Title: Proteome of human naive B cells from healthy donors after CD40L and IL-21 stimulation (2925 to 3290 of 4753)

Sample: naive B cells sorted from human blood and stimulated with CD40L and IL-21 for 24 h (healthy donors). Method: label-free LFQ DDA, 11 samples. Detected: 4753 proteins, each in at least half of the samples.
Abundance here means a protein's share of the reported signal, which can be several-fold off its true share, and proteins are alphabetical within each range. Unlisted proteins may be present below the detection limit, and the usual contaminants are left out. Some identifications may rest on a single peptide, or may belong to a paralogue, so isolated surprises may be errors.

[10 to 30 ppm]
gene	protein_id	description
ABCD3	P28288	ATP-binding cassette sub-family D member 3
ADO	Q96SZ5	2-aminoethanethiol dioxygenase
ADPRH	P54922	ADP-ribosylhydrolase ARH1
AKAP8L	Q9ULX6	A-kinase anchor protein 8-like
ALDH1A1	P00352	Aldehyde dehydrogenase 1A1
AMPD2	Q01433	AMP deaminase 2
ANAPC7	Q9UJX3	Anaphase-promoting complex subunit 7
ANGPTL3	Q9Y5C1	Angiopoietin-related protein 3
ARFGAP1	Q8N6T3	ADP-ribosylation factor GTPase-activating protein 1
ARHGAP27	Q6ZUM4	Rho GTPase-activating protein 27
ARID2	Q68CP9	AT-rich interactive domain-containing protein 2
ARID4B	Q4LE39	AT-rich interactive domain-containing protein 4B
ARMC1	Q9NVT9	Armadillo repeat-containing protein 1
ARMC6	Q6NXE6	Armadillo repeat-containing protein 6
ASAP1	Q9ULH1	Arf-GAP with SH3 domain, ANK repeat and PH domain-containing protein 1
ASCC3	Q8N3C0	Activating signal cointegrator 1 complex subunit 3
ASPSCR1	Q9BZE9	Tether containing UBX domain for GLUT4
ATG5	Q9H1Y0	Autophagy protein 5
ATP6V0A1	Q93050	V-type proton ATPase 116 kDa subunit a 1
ATP6V1D	Q9Y5K8	V-type proton ATPase subunit D
BABAM1	Q9NWV8	BRISC and BRCA1-A complex member 1
BAG2	O95816	BAG family molecular chaperone regulator 2
BCKDHB	P21953	2-oxoisovalerate dehydrogenase subunit beta, mitochondrial
BCL2L14	Q9BZR8	Apoptosis facilitator Bcl-2-like protein 14
BCL7A	Q4VC05	B-cell CLL/lymphoma 7 protein family member A
BECN1	Q14457	Beclin-1
BLOC1S4	Q9NUP1	Biogenesis of lysosome-related organelles complex 1 subunit 4
BPTF	Q12830	Nucleosome-remodeling factor subunit BPTF
BRD2	P25440	Bromodomain-containing protein 2
BRI3BP	Q8WY22	BRI3-binding protein
BROX	Q5VW32	BRO1 domain-containing protein BROX
BTAF1	O14981	TATA-binding protein-associated factor 172
C10orf32-ASMT	577	
C11orf68	Q9H3H3	UPF0696 protein C11orf68
C3	P01024	Complement C3
C7orf50	639	
C8B	P07358	Complement component C8 beta chain
C9orf114	645	
C9orf78	Q9NZ63	Splicing factor C9orf78
CARKD	689	
CARS2	Q9HA77	Probable cysteine--tRNA ligase, mitochondrial
CCDC6	Q16204	Coiled-coil domain-containing protein 6
CCDC90B	Q9GZT6	Coiled-coil domain-containing protein 90B, mitochondrial
CCDC93	Q567U6	Coiled-coil domain-containing protein 93
CCR7	P32248	C-C chemokine receptor type 7
CD99	P14209	CD99 antigen
CEP57	Q86XR8	Centrosomal protein of 57 kDa
CFAP20	Q9Y6A4	Cilia- and flagella-associated protein 20
CHD8	Q9HCK8	Chromodomain-helicase-DNA-binding protein 8
CHMP2B	Q9UQN3	Charged multivesicular body protein 2b
CIZ1	Q9ULV3	Cip1-interacting zinc finger protein
CLC	Q05315	Galectin-10
CLCC1	Q96S66	Chloride channel CLIC-like protein 1
CLN6	Q9NWW5	Ceroid-lipofuscinosis neuronal protein 6
CLPX	O76031	ATP-dependent clpX-like chaperone, mitochondrial
CNOT2	Q9NZN8	CCR4-NOT transcription complex subunit 2
COPG2	Q9UBF2	Coatomer subunit gamma-2
COPS8	Q99627	COP9 signalosome complex subunit 8
CORO1B	Q9BR76	Coronin-1B
CPSF4	O95639	Cleavage and polyadenylation specificity factor subunit 4
CRYL1	Q9Y2S2	Lambda-crystallin homolog
CTDP1	Q9Y5B0	RNA polymerase II subunit A C-terminal domain phosphatase
CTSC	P53634	Dipeptidyl peptidase 1
CWC22	Q9HCG8	Pre-mRNA-splicing factor CWC22 homolog
CWC27	Q6UX04	Spliceosome-associated protein CWC27 homolog
DCTN4	Q9UJW0	Dynactin subunit 4
DCUN1D1	Q96GG9	DCN1-like protein 1
DDX20	Q9UHI6	Probable ATP-dependent RNA helicase DDX20
DENND1C	Q8IV53	DENN domain-containing protein 1C
DERL1	Q9BUN8	Derlin-1
DHCR7	Q9UBM7	7-dehydrocholesterol reductase
DHX8	Q14562	ATP-dependent RNA helicase DHX8
DIEXF	1348	
DIP2B	Q9P265	Disco-interacting protein 2 homolog B
DNAJC2	Q99543	DnaJ homolog subfamily C member 2
DUSP3	P51452	Dual specificity protein phosphatase 3
DYNC2H1	Q8NCM8	Cytoplasmic dynein 2 heavy chain 1
EBP	Q15125	3-beta-hydroxysteroid-Delta(8),Delta(7)-isomerase
EFEMP1	Q12805	EGF-containing fibulin-like extracellular matrix protein 1
EHMT1	Q9H9B1	Histone-lysine N-methyltransferase EHMT1
EIF1AX	P47813	Eukaryotic translation initiation factor 1A, X-chromosomal
EIF2B2	P49770	Translation initiation factor eIF2B subunit beta
EIF2B3	Q9NR50	Translation initiation factor eIF2B subunit gamma
EIF2B5	Q13144	Translation initiation factor eIF2B subunit epsilon
ELOVL1	Q9BW60	Very long chain fatty acid elongase 1
ENTPD1	P49961	Ectonucleoside triphosphate diphosphohydrolase 1
ETS1	P14921	Protein C-ets-1
EXOC3	O60645	Exocyst complex component 3
EXOC8	Q8IYI6	Exocyst complex component 8
EXOSC9	Q06265	Exosome complex component RRP45
FADD	Q13158	FAS-associated death domain protein
FAF2	Q96CS3	FAS-associated factor 2
FAM136A	Q96C01	Protein FAM136A
FAM195B	1712	
FAM32A	Q9Y421	Protein FAM32A
FAM98A	Q8NCA5	Protein FAM98A
FECH	P22830	Ferrochelatase, mitochondrial
FGFR1OP2	Q9NVK5	FGFR1 oncogene partner 2
FHOD1	Q9Y613	FH1/FH2 domain-containing protein 1
FKBP11	Q9NYL4	Peptidyl-prolyl cis-trans isomerase FKBP11
FLI1	Q01543	Friend leukemia integration 1 transcription factor
FLYWCH2	Q96CP2	FLYWCH family member 2
FMR1	Q06787	Fragile X messenger ribonucleoprotein 1
FNBP4	Q8N3X1	Formin-binding protein 4
GABARAP/GABARAPL1	O95166	Gamma-aminobutyric acid receptor-associated protein
GBF1	Q92538	Golgi-specific brefeldin A-resistance guanine nucleotide exchange factor 1
GFPT1	Q06210	Glutamine--fructose-6-phosphate aminotransferase [isomerizing] 1
GGA1	Q9UJY5	ADP-ribosylation factor-binding protein GGA1
GLRX5	Q86SX6	Glutaredoxin-related protein 5, mitochondrial
GNL2	Q13823	Nucleolar GTP-binding protein 2
GNL3L	Q9NVN8	Guanine nucleotide-binding protein-like 3-like protein
GOLPH3	Q9H4A6	Golgi phosphoprotein 3
GOSR1	O95249	Golgi SNAP receptor complex member 1
GOSR2	O14653	Golgi SNAP receptor complex member 2
GPN1	Q9HCN4	GPN-loop GTPase 1
GSDMD	P57764	Gasdermin-D
GSK3A	P49840	Glycogen synthase kinase-3 alpha
GSTA3	Q16772	Glutathione S-transferase A3
HACD2	Q6Y1H2	Very-long-chain (3R)-3-hydroxyacyl-CoA dehydratase 2
HCCS	P53701	Holocytochrome c-type synthase
HEXB	P07686	Beta-hexosaminidase subunit beta
HLA-DOB	P13765	HLA class II histocompatibility antigen, DO beta chain
HMBS	P08397	Porphobilinogen deaminase
HSBP1	O75506	Heat shock factor-binding protein 1
HSPA14	Q0VDF9	Heat shock 70 kDa protein 14
HYPK	Q9NX55	Huntingtin-interacting protein K
IBA57	Q5T440	Iron-sulfur cluster assembly factor IBA57, mitochondrial
ICAM2	P13598	Intercellular adhesion molecule 2
IFIH1	Q9BYX4	Interferon-induced helicase C domain-containing protein 1
IGKV1-5	P01602	Immunoglobulin kappa variable 1-5
IGKV3D-15/IGKV3-7/IGKV3D-7	A0A087WSY6	Immunoglobulin kappa variable 3D-15
IGLC6	P0CF74	Immunoglobulin lambda constant 6
IMP4	Q96G21	U3 small nucleolar ribonucleoprotein protein IMP4
INIP	Q9NRY2	SOSS complex subunit C
IRF8	Q02556	Interferon regulatory factor 8
ISOC1	Q96CN7	Isochorismatase domain-containing protein 1
ITGB1	P05556	Integrin beta-1
JAK3	P52333	Tyrosine-protein kinase JAK3
KAT6A	Q92794	Histone acetyltransferase KAT6A
KAT8	Q9H7Z6	Histone acetyltransferase KAT8
KDM1A	O60341	Lysine-specific histone demethylase 1A
KLC4	Q9NSK0	Kinesin light chain 4
LAMP2	P13473	Lysosome-associated membrane glycoprotein 2
LAMTOR4	Q0VGL1	Ragulator complex protein LAMTOR4
LBH	Q53QV2	Protein LBH
LCK	P06239	Tyrosine-protein kinase Lck
LECT1	2691	
LEMD2	Q8NC56	LEM domain-containing protein 2
LEMD3	Q9Y2U8	Inner nuclear membrane protein Man1
LGALSL	Q3ZCW2	Galectin-related protein
LIPA	P38571	Lysosomal acid lipase/cholesteryl ester hydrolase
LRRC31	Q6UY01	Leucine-rich repeat-containing protein 31
LRRFIP2	Q9Y608	Leucine-rich repeat flightless-interacting protein 2
LRWD1	Q9UFC0	Leucine-rich repeat and WD repeat-containing protein 1
LSS	P48449	Lanosterol synthase
LUC7L	Q9NQ29	Putative RNA-binding protein Luc7-like 1
LY9	Q9HBG7	T-lymphocyte surface antigen Ly-9
MAN2B1	O00754	Lysosomal alpha-mannosidase
MAP1LC3B/MAP1LC3B2	Q9GZQ8	Microtubule-associated protein 1 light chain 3 beta
MAP7D1	Q3KQU3	MAP7 domain-containing protein 1
MBD1	Q9UIS9	Methyl-CpG-binding domain protein 1
MEF2D	Q14814	Myocyte-specific enhancer factor 2D
MLKL	Q8NB16	Mixed lineage kinase domain-like protein
MLYCD	O95822	Malonyl-CoA decarboxylase, mitochondrial
MMAB	Q96EY8	Corrinoid adenosyltransferase MMAB
MNAT1	P51948	CDK-activating kinase assembly factor MAT1
MPDU1	O75352	Mannose-P-dolichol utilization defect 1 protein
MRPL13	Q9BYD1	Large ribosomal subunit protein uL13m
MRPL38	Q96DV4	Large ribosomal subunit protein mL38
MRPL41	Q8IXM3	Large ribosomal subunit protein mL41
MRPL43	Q8N983	Large ribosomal subunit protein mL43
MRPL45	Q9BRJ2	Large ribosomal subunit protein mL45
MRPL50	Q8N5N7	Large ribosomal subunit protein mL50
MRPS18A	Q9NVS2	Large ribosomal subunit protein mL66
MRPS18B	Q9Y676	Small ribosomal subunit protein mS40
MRPS31	Q92665	Small ribosomal subunit protein mS31
MRPS34	P82930	Small ribosomal subunit protein mS34
MRPS35	P82673	Small ribosomal subunit protein mS35
MRPS9	P82933	Small ribosomal subunit protein uS9m
MTMR1	Q13613	Phosphatidylinositol-3-phosphate phosphatase MTMR1
MTPAP	Q9NVV4	Poly(A) RNA polymerase, mitochondrial
MVD	P53602	Diphosphomevalonate decarboxylase
MYD88	Q99836	Myeloid differentiation primary response protein MyD88
MYLK	Q15746	Myosin light chain kinase, smooth muscle
NAPG	Q99747	Gamma-soluble NSF attachment protein
NARS2	Q96I59	Asparaginyl-tRNA synthetase
NBN	O60934	Nibrin
NDUFAF4	Q9P032	NADH dehydrogenase [ubiquinone] 1 alpha subcomplex assembly factor 4
NEMF	O60524	Ribosome quality control complex subunit NEMF
NLE1	Q9NVX2	Notchless protein homolog 1
NME3	Q13232	Nucleoside diphosphate kinase 3
NOL9	Q5SY16	Polynucleotide 5'-hydroxyl-kinase NOL9
NRM	Q8IXM6	Nurim
NSA2	O95478	Ribosome biogenesis protein NSA2 homolog
NUBP2	Q9Y5Y2	Cytosolic Fe-S cluster assembly factor NUBP2
NUFIP1	Q9UHK0	FMR1-interacting protein NUFIP1
NUPL1	3519	
OAS3	Q9Y6K5	2'-5'-oligoadenylate synthase 3
OTUD6B	Q8N6M0	Deubiquitinase OTUD6B
PAIP1	Q9H074	Polyadenylate-binding protein-interacting protein 1
PARP10	Q53GL7	Protein mono-ADP-ribosyltransferase PARP10
PCF11	O94913	Pre-mRNA cleavage complex 2 protein Pcf11
PCYOX1	Q9UHG3	Prenylcysteine oxidase 1
PCYT2	Q99447	Ethanolamine-phosphate cytidylyltransferase
PDXDC1	Q6P996	Pyridoxal-dependent decarboxylase domain-containing protein 1
PDXP	Q96GD0	Chronophin
PELO	Q9BRX2	Protein pelota homolog
PEX19	P40855	Peroxisomal biogenesis factor 19
PFDN4	Q9NQP4	Prefoldin subunit 4
PGRMC1	O00264	Membrane-associated progesterone receptor component 1
PHIP	Q8WWQ0	PH-interacting protein
PI4KA	P42356	Phosphatidylinositol 4-kinase alpha
PIH1D1	Q9NWS0	PIH1 domain-containing protein 1
PIP4K2B	P78356	Phosphatidylinositol 5-phosphate 4-kinase type-2 beta
PMF1	Q6P1K2	Polyamine-modulated factor 1
PMVK	Q15126	Phosphomevalonate kinase
PNO1	Q9NRX1	RNA-binding protein PNO1
PNPO	Q9NVS9	Pyridoxine-5'-phosphate oxidase
POLDIP2	Q9Y2S7	Polymerase delta-interacting protein 2
POM121C	A8CG34	Nuclear envelope pore membrane protein POM 121C
PPIL2	Q13356	RING-type E3 ubiquitin-protein ligase PPIL2
PPP1R10	Q96QC0	Serine/threonine-protein phosphatase 1 regulatory subunit 10
PPP1R21	Q6ZMI0	Protein phosphatase 1 regulatory subunit 21
PPTC7	Q8NI37	Protein phosphatase PTC7 homolog
PREB	Q9HCU5	Guanine nucleotide-exchange factor SEC12
PREX1	Q8TCU6	Phosphatidylinositol 3,4,5-trisphosphate-dependent Rac exchanger 1 protein
PRG4	Q92954	Proteoglycan 4
PRKAG1	P54619	5'-AMP-activated protein kinase subunit gamma-1
PRPSAP1	Q14558	Phosphoribosyl pyrophosphate synthase-associated protein 1
PSD4	Q8NDX1	PH and SEC7 domain-containing protein 4
PTDSS1	P48651	Phosphatidylserine synthase 1
PTGS1	P23219	Prostaglandin G/H synthase 1
QDPR	P09417	Dihydropteridine reductase
RAB30	Q15771	Ras-related protein Rab-30
RABGAP1L	4204	
RABGGTA	Q92696	Geranylgeranyl transferase type-2 subunit alpha
RBM33	Q96EV2	RNA-binding protein 33
RBM38/RBM24	Q9H0Z9	RNA-binding protein 38
RBM45	Q8IUH3	RNA-binding protein 45
RBM6	P78332	RNA-binding protein 6
RCOR3	Q9P2K3	REST corepressor 3
REPS1	Q96D71	RalBP1-associated Eps domain-containing protein 1
REXO2	Q9Y3B8	Oligoribonuclease, mitochondrial
RFC4	P35249	Replication factor C subunit 4
RFC5	P40937	Replication factor C subunit 5
RGS10	O43665	Regulator of G-protein signaling 10
RIPK1	Q13546	Receptor-interacting serine/threonine-protein kinase 1
RMDN1	Q96DB5	Regulator of microtubule dynamics protein 1
RNF113A	O15541	E3 ubiquitin-protein ligase RNF113A
RNF126	Q9BV68	E3 ubiquitin-protein ligase RNF126
RPF1	Q9H9Y2	Ribosome production factor 1
RPP30	P78346	Ribonuclease P protein subunit p30
RPS6KA5	O75582	Ribosomal protein S6 kinase alpha-5
RPS6KB1	P23443	Ribosomal protein S6 kinase beta-1
RRM2B	Q7LG56	Ribonucleoside-diphosphate reductase subunit M2 B
RSBN1	Q5VWQ0	Lysine-specific demethylase 9
RSF1	Q96T23	Remodeling and spacing factor 1
S100A1	P23297	Protein S100-A1
S100A10	P60903	Protein S100-A10
SAP30L	Q9HAJ7	Histone deacetylase complex subunit SAP30L
SBF1	O95248	Myotubularin-related protein 5
SCRIB	4629	
SEC63	Q9UGP8	Translocation protein SEC63 homolog
SENP1	Q9P0U3	Sentrin-specific protease 1
SFSWAP	Q12872	Splicing factor, suppressor of white-apricot homolog
SGPL1	O95470	Sphingosine-1-phosphate lyase 1
SIN3B	O75182	Paired amphipathic helix protein Sin3b
SIRPA	P78324	Tyrosine-protein phosphatase non-receptor type substrate 1
SLAMF6	Q96DU3	SLAM family member 6
SLC1A5	Q15758	Neutral amino acid transporter B(0)
SLC25A19	Q9HC21	Mitochondrial thiamine pyrophosphate carrier
SLC2A1	P11166	Solute carrier family 2, facilitated glucose transporter member 1
SLC4A1AP	Q9BWU0	Kanadaptin
SLK	Q9H2G2	STE20-like serine/threonine-protein kinase
SMARCB1	Q12824	SWI/SNF-related matrix-associated actin-dependent regulator of chromatin subfamily B member 1
SMARCD1	Q96GM5	SWI/SNF-related matrix-associated actin-dependent regulator of chromatin subfamily D member 1
SMG8	Q8ND04	Nonsense-mediated mRNA decay factor SMG8
SMYD5	Q6GMV2	Protein-lysine N-trimethyltransferase SMYD5
SNX8	Q9Y5X2	Sorting nexin-8
SOAT1	P35610	Sterol O-acyltransferase 1
SPAG7	O75391	Sperm-associated antigen 7
SPEN	Q96T58	Msx2-interacting protein
SRFBP1	Q8NEF9	Serum response factor-binding protein 1
SS18	Q15532	Protein SSXT
SSU72	Q9NP77	RNA polymerase II subunit A C-terminal domain phosphatase SSU72
STAM	Q92783	Signal transducing adapter molecule 1
STAU1	O95793	Double-stranded RNA-binding protein Staufen homolog 1
STOM	P27105	Stomatin
STRIP1	Q5VSL9	Striatin-interacting protein 1
STRN4	Q9NRL3	Striatin-4
SUGP2	Q8IX01	SURP and G-patch domain-containing protein 2
SURF6	O75683	Surfeit locus protein 6
SZRD1	Q7Z422	SUZ RNA-binding domain-containing
TAB1	Q15750	TGF-beta-activated kinase 1 and MAP3K7-binding protein 1
TAF6	P49848	Transcription initiation factor TFIID subunit 6
TANK	Q92844	TRAF family member-associated NF-kappa-B activator
TBC1D17	Q9HA65	TBC1 domain family member 17
TBC1D22A	Q8WUA7	TBC1 domain family member 22A
TBC1D23	Q9NUY8	TBC1 domain family member 23
TBL2	Q9Y4P3	Transducin beta-like protein 2
TFCP2	Q12800	Alpha-globin transcription factor CP2
TMCO1	Q9UM00	Calcium load-activated calcium channel
TMEM11	P17152	Transmembrane protein 11, mitochondrial
TMEM123	Q8N131	Porimin
TMEM30A	Q9NV96	Cell cycle control protein 50A
TNFAIP8L2	Q6P589	Tumor necrosis factor alpha-induced protein 8-like protein 2
TNPO2	O14787	Transportin-2
TOLLIP	Q9H0E2	Toll-interacting protein
TOMM5	Q8N4H5	Mitochondrial import receptor subunit TOM5 homolog
TRAF4	Q9BUZ4	TNF receptor-associated factor 4
TRAM1	Q15629	Translocating chain-associated membrane protein 1
TRAPPC8	Q9Y2L5	Trafficking protein particle complex subunit 8
TREX1	Q9NSU2	Three-prime repair exonuclease 1
TRIM23	P36406	E3 ubiquitin-protein ligase TRIM23
TTN	Q8WZ42	Titin
TUBB4A	P04350	Tubulin beta-4A chain
TUT1	Q9H6E5	Speckle targeted PIP5K1A-regulated poly(A) polymerase
TWF1	Q12792	Twinfilin-1
UBA52/RPS27A	P62987	Ubiquitin-ribosomal protein eL40 fusion protein
UBQLN2	Q9UHD9	Ubiquilin-2
UQCR10	Q9UDW1	Cytochrome b-c1 complex subunit 9
USP3	Q9Y6I4	Ubiquitin carboxyl-terminal hydrolase 3
USP31	Q70CQ4	Ubiquitin carboxyl-terminal hydrolase 31
USP4	Q13107	Ubiquitin carboxyl-terminal hydrolase 4
UTP11L	5714	
UTP3	Q9NQZ2	Something about silencing protein 10
UVRAG	Q9P2Y5	UV radiation resistance-associated gene protein
VAV3	Q9UKW4	Guanine nucleotide exchange factor VAV3
VEZF1	Q14119	Vascular endothelial zinc finger 1
VPRBP	5757	
VPS37B	Q9H9H4	Vacuolar protein sorting-associated protein 37B
VPS39	Q96JC1	Vam6/Vps39-like protein
VPS51	Q9UID3	Vacuolar protein sorting-associated protein 51 homolog
WBP2	Q969T9	WW domain-binding protein 2
WDR6	Q9NNW5	tRNA (34-2'-O)-methyltransferase regulator WDR6
WIPI2	Q9Y4P8	WD repeat domain phosphoinositide-interacting protein 2
WRAP53	Q9BUR4	Telomerase Cajal body protein 1
XRN1	Q8IZH2	5'-3' exoribonuclease 1
YARS2	Q9Y2Z4	Tyrosine--tRNA ligase, mitochondrial
YIPF5	Q969M3	Protein YIPF5
YME1L1	Q96TA2	ATP-dependent zinc metalloprotease YME1L1
YTHDC2	Q9H6S0	3'-5' RNA helicase YTHDC2
ZC3H12D	A2A288	Probable ribonuclease ZC3H12D
ZC3HC1	Q86WB0	Zinc finger C3HC-type protein 1
ZCCHC11	5933	
ZMIZ2	Q8NF64	Zinc finger MIZ domain-containing protein 2
ZNF143	P52747	Zinc finger protein 143
ZNF148	Q9UQR1	Zinc finger protein 148
ZNF622	Q969S3	Cytoplasmic 60S subunit biogenesis factor ZNF622
ZNF706	Q9Y5V0	Zinc finger protein 706

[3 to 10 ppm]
gene	accession	protein_name
CACTIN	Q8WUQ7	Splicing factor Cactin
CHURC1	Q8WUH1	Protein Churchill
EXOC1	Q9NV70	Exocyst complex component 1
HACD3	Q9P035	Very-long-chain (3R)-3-hydroxyacyl-CoA dehydratase 3
ITGA4	P13612	Integrin alpha-4
LTV1	Q96GA3	Protein LTV1 homolog
MTMR14	Q8NCE2	Phosphatidylinositol-3,5-bisphosphate 3-phosphatase MTMR14
RBM19	Q9Y4C8	Probable RNA-binding protein 19
SDE2	Q6IQ49	Splicing regulator SDE2
SRCAP	Q6ZRS2	Helicase SRCAP
SRP19	P09132	Signal recognition particle 19 kDa protein
SSR3	Q9UNL2	Translocon-associated protein subunit gamma
TTF2	Q9UNY4	Transcription termination factor 2
UNC13D	Q70J99	Protein unc-13 homolog D
UROD	P06132	Uroporphyrinogen decarboxylase
VWA8	A3KMH1	von Willebrand factor A domain-containing protein 8